# Small molecules identified in corn-soy-whey blend, a fortified maize, soybean and milk whey food

Corn-soy-whey blend is a precooked flour of maize and soybean with added milk whey, used as a supplementary food for young children at risk of malnutrition. The product was extracted with ethanol and methanol and analysed by reversed-phase liquid chromatography with tandem mass spectrometry in positive ion mode. Compounds were named by matching fragment spectra to reference libraries.

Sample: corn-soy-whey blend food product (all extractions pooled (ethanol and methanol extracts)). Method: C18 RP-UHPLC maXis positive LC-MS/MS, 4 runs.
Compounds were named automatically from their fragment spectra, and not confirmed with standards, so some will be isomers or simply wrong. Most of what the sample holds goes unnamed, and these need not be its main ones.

{"compound": "Dicoumaroylspermidine", "runs_found_in": "4/4"}
{"compound": "Glu-Tyr", "runs_found_in": "4/4"}
{"compound": "Riboflavin", "runs_found_in": "3/4"}
{"compound": "Tryptophan", "runs_found_in": "3/4"}
{"compound": "Tyrosine", "runs_found_in": "3/4"}
{"compound": "Citric acid", "runs_found_in": "2/4"}

Dicoumaroylspermidine is a polyamine conjugate typical of maize. Riboflavin is both a common fortificant and a natural component of whey, and the free aromatic amino acids and the dipeptide Glu-Tyr probably reflect protein breakdown during processing.